Macaca fascicularis EXOC2 (Exocyst complex component 2)

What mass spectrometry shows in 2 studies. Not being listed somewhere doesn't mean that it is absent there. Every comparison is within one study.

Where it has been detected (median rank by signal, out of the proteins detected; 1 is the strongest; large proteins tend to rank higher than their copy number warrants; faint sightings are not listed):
cerebral cortex | rank 900 of 5300 (1 study)
spinal cord | rank 940 of 5200 (1 study)
liver | rank 2500 of 4300 (1 study)